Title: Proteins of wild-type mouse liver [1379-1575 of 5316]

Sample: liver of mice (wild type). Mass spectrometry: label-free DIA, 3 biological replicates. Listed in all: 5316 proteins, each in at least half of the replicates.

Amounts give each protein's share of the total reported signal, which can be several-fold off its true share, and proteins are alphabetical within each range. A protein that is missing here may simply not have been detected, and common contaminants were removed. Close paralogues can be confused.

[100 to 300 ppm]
Symbol,Protein
Aacs,Acetoacetyl-CoA synthetase
Abcc3,ATP-binding cassette sub-family C member 3
Acot2,"Acyl-coenzyme A thioesterase 2, mitochondrial"
Acot4,Peroxisomal succinyl-coenzyme A thioesterase
Adh4,All-trans-retinol dehydrogenase [NAD(+)] ADH4
Akr1b1,Aldo-keto reductase family 1 member B1
Ambp,Protein AMBP
Ap1b1,AP-1 complex subunit beta-1
Apeh,Acylamino-acid-releasing enzyme
Arpc5l,Actin-related protein 2/3 complex subunit 5-like protein
Atic,Bifunctional purine biosynthesis protein ATIC
Bzw1,eIF5-mimic protein 2
C2cd2,C2 domain-containing protein 2
Cd1d1,Antigen-presenting glycoprotein CD1d1
Cda,Cytidine deaminase
Cdo1,Cysteine dioxygenase type 1
Chchd2,Coiled-coil-helix-coiled-coil-helix domain-containing protein 2
Chmp4b,Charged multivesicular body protein 4b
Cope,Coatomer subunit epsilon
Copg2,Coatomer subunit gamma-2
Cpb2,Carboxypeptidase B2
Crkl,Crk-like protein
Ctsa,Lysosomal protective protein
Ctsd,Cathepsin D
Cyp4a10,Cytochrome P450 4A10
Ddx21,Nucleolar RNA helicase 2
Ddx5,Probable ATP-dependent RNA helicase DDX5
Dhfr,Dihydrofolate reductase
Dhrs7b,Dehydrogenase/reductase SDR family member 7B
Dnm2,Dynamin-2
Dpm1,Dolichol-phosphate mannosyltransferase subunit 1
Dpysl2,Dihydropyrimidinase-related protein 2
Dtx3l,E3 ubiquitin-protein ligase DTX3L
Dtymk,Thymidylate kinase
Eif2b1,Translation initiation factor eIF2B subunit alpha
Eif3k,Eukaryotic translation initiation factor 3 subunit K
Emc1,ER membrane protein complex subunit 1
Emc3,ER membrane protein complex subunit 3
Emc7,Endoplasmic reticulum membrane protein complex subunit 7
F2,Prothrombin
Fam162a,Protein FAM162A
Fbxl17,F-box/LRR-repeat protein 17
Fcgr2,Low affinity immunoglobulin gamma Fc region receptor II
Fetub,Fetuin-B
Galt,Galactose-1-phosphate uridylyltransferase
Gars1,Glycine--tRNA ligase
Gba1,Lysosomal acid glucosylceramidase
Gcn1,Stalled ribosome sensor GCN1
Gnai3,Guanine nucleotide-binding protein G(i) subunit alpha-3
Hars1,"Histidine--tRNA ligase, cytoplasmic"
Ifitm3,Interferon-induced transmembrane protein 3
Igtp,Immunity-related GTPase family M protein 3
Iscu,Iron-sulfur cluster assembly enzyme ISCU
Itih4,"Inter alpha-trypsin inhibitor, heavy chain 4"
Lyplal1,Lysophospholipase-like protein 1
Man2b1,Lysosomal alpha-mannosidase
Mat2a,S-adenosylmethionine synthase isoform type-2
Mbl2,Mannose-binding protein C
Mcat,"Malonyl-CoA-acyl carrier protein transacylase, mitochondrial"
Mcee,"Methylmalonyl-CoA epimerase, mitochondrial"
Mif4gd,MIF4G domain-containing protein
Mrpl1,Large ribosomal subunit protein uL1m
Mrpl22,Large ribosomal subunit protein uL22m
Mrps7,Small ribosomal subunit protein uS7m
Mtpn,Myotrophin
Mtx2,Metaxin-2
Nags,"N-acetylglutamate synthase, mitochondrial"
Ncln,BOS complex subunit NCLN
Npepps,Puromycin-sensitive aminopeptidase
Nqo2,Ribosyldihydronicotinamide dehydrogenase [quinone]
Nudt19,Acyl-coenzyme A diphosphatase NUDT19
Ostf1,Osteoclast-stimulating factor 1
Oxsr1,Serine/threonine-protein kinase OSR1
Pawr,PRKC apoptosis WT1 regulator protein
Pdss2,All trans-polyprenyl-diphosphate synthase PDSS2
Pdzk1,Na(+)/H(+) exchange regulatory cofactor NHE-RF3
Pef1,Peflin
Pfdn6,Prefoldin subunit 6
Pgp,Glycerol-3-phosphate phosphatase
Pir,Pirin
Plaa,Phospholipase A-2-activating protein
Plbd1,Phospholipase B-like 1
Ppcs,Phosphopantothenate--cysteine ligase
Prps1,Ribose-phosphate pyrophosphokinase 1
Psmc5,26S proteasome regulatory subunit 8
Ptpa,Serine/threonine-protein phosphatase 2A activator
Pycr3,Pyrroline-5-carboxylate reductase 3
Rab11b/Rab11a,Ras-related protein Rab-11B
Rab21,Ras-related protein Rab-21
Rad23b,UV excision repair protein RAD23 homolog B
Rbbp4,Histone-binding protein RBBP4
Rbm3,RNA-binding protein 3
Rpl28,Large ribosomal subunit protein eL28
Rps6ka1,Ribosomal protein S6 kinase alpha-1
Rtcb,RNA-splicing ligase RtcB homolog
Rtn4,Reticulon-4
Scfd1,Sec1 family domain-containing protein 1
Sfxn2,Sideroflexin-2
Sfxn5,Sideroflexin-5
Siae,Sialate O-acetylesterase
Slc25a42,Mitochondrial coenzyme A transporter SLC25A42
Slc6a12,Sodium- and chloride-dependent betaine transporter
Slc6a13,Sodium- and chloride-dependent GABA transporter 2
Srp54,Signal recognition particle subunit SRP54
Stom,Stomatin
Sult1b1,Sulfotransferase 1B1
Sumo3,Small ubiquitin-related modifier 3
Tmem214,Transmembrane protein 214
Tmem254,Transmembrane protein 254
Tmpo,"Lamina-associated polypeptide 2, isoforms alpha/zeta"
U2af1,Splicing factor U2AF 35 kDa subunit
Uap1l1,UDP-N-acetylhexosamine pyrophosphorylase-like protein 1
Ubtf,Nucleolar transcription factor 1
Ufm1,Ubiquitin-fold modifier 1
Vps26a,Vacuolar protein sorting-associated protein 26A

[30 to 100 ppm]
Gene,Name
Abcb4,Phosphatidylcholine translocator ABCB4
Abcc6,ATP-binding cassette sub-family C member 6
Actl6a,Actin-like protein 6A
Adsl,Adenylosuccinate lyase
Adss1,Adenylosuccinate synthetase isozyme 1
Ap1m1,AP-1 complex subunit mu-1
Apip,Methylthioribulose-1-phosphate dehydratase
Arhgap1,Rho GTPase-activating protein 1
Asgr2,Asialoglycoprotein receptor 2
Atad1,Outer mitochondrial transmembrane helix translocase
Atp6v0d1,V-type proton ATPase subunit d 1
Cab39,Calcium-binding protein 39
Cbx5,Chromobox protein homolog 5
Cdh1,Cadherin-1
Cdk5,Cyclin-dependent kinase 5
Chordc1,Cysteine and histidine-rich domain-containing protein 1
Ckb,Creatine kinase B-type
Clu,Clusterin
Cmpk2,"UMP-CMP kinase 2, mitochondrial"
Cops3,COP9 signalosome complex subunit 3
Cops5,COP9 signalosome complex subunit 5
Cops6,COP9 signalosome complex subunit 6
Copz1,Coatomer subunit zeta-1
Ctsh,Pro-cathepsin H
Dcaf8,DDB1- and CUL4-associated factor 8
Derl1,Derlin-1
Dhx15,ATP-dependent RNA helicase DHX15
Efhd2,EF-hand domain-containing protein D2
Eif2b2,Translation initiation factor eIF2B subunit beta
Eif3d,Eukaryotic translation initiation factor 3 subunit D
Eif3e,Eukaryotic translation initiation factor 3 subunit E
Enpep,Glutamyl aminopeptidase
Epb41,Protein 4.1
Fabp4,"Fatty acid-binding protein, adipocyte"
Fermt2,Fermitin family homolog 2
Gda,Guanine deaminase
Ggcx,Vitamin K-dependent gamma-carboxylase
Gng12,Guanine nucleotide-binding protein G(I)/G(S)/G(O) subunit gamma-12
Grn,Progranulin
Gstm7,Glutathione S-transferase Mu 7
Hnrnpf,Heterogeneous nuclear ribonucleoprotein F
Hras,GTPase HRas
Idi1,Isopentenyl-diphosphate Delta-isomerase 1
Idnk,Probable gluconokinase
Ifit3,Interferon-induced protein with tetratricopeptide repeats 3
Ipo9,Importin-9
Itih2,Inter-alpha-trypsin inhibitor heavy chain H2
Lgals3bp,Galectin-3-binding protein
Lrrc47,Leucine-rich repeat-containing protein 47
Magoh/Magohb,Protein mago nashi homolog
Mob1b/Mob1a,MOB kinase activator 1B
Mrpl15,Large ribosomal subunit protein uL15m
Mrpl24,Large ribosomal subunit protein uL24m
Mrpl48,Large ribosomal subunit protein mL48
Mt-Cyb,Cytochrome b
Naa15,"N-alpha-acetyltransferase 15, NatA auxiliary subunit"
Nampt,Nicotinamide phosphoribosyltransferase
Ndufaf2,NADH dehydrogenase [ubiquinone] 1 alpha subcomplex assembly factor 2
Nploc4,Nuclear protein localization protein 4 homolog
Otub1,Ubiquitin thioesterase OTUB1
Pdap1,28 kDa heat- and acid-stable phosphoprotein
Pex6,Peroxisomal ATPase PEX6
Pfkl,"ATP-dependent 6-phosphofructokinase, liver type"
Pgm3,Phosphoacetylglucosamine mutase
Pnpt1,"Polyribonucleotide nucleotidyltransferase 1, mitochondrial"
Ppm1a,Protein phosphatase 1A
Prpf8,Pre-mRNA-processing-splicing factor 8
Rhot1,Mitochondrial Rho GTPase 1
Rpl37a,Large ribosomal subunit protein eL43
Rps21,Small ribosomal subunit protein eS21
Sbds,Ribosome maturation protein SBDS
Serpina3n,Serine protease inhibitor A3N
Sgk2,Serine/threonine-protein kinase Sgk2
Slc33a1,Acetyl-coenzyme A transporter 1
Snrnp200,U5 small nuclear ribonucleoprotein 200 kDa helicase
Tbc1d15,TBC1 domain family member 15
Tmem109,Voltage-gated monoatomic cation channel TMEM109
Tmlhe,"Trimethyllysine dioxygenase, mitochondrial"
Tomm40,Mitochondrial import receptor subunit TOM40 homolog
Top2b,DNA topoisomerase 2-beta
Ubxn4,UBX domain-containing protein 4
Yars1,"Tyrosine--tRNA ligase, cytoplasmic"